Synaptonemal complex central element protein 2 (SYCE2), Homo sapiens

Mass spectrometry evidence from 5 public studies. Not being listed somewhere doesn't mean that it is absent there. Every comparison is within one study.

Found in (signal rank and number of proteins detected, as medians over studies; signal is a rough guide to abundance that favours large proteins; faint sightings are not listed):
  testis; no. 2300 of 5700 (1 study)

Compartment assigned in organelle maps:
  cytosol (UniProt gives nucleus and chromosome); NCI-H1975 cells

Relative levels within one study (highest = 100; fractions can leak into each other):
  NALM-16 cells 100, BE-13 cells 73, DND-41 cells 54, MOLT-17 cells 45, down to MN-60 cells 10

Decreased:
  adjacent non-tumour kidney tissue from patients with chromophobe renal cell carcinoma | chromophobe renal cell carcinoma tumour vs adjacent healthy kidney tissue | 2.7x (n=10)

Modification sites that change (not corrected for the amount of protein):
  S181 phosphorylation (Q6PIF2): human DLD-1 cells | 10% serum (10 min) vs untreated | 9.8x lower (n=4)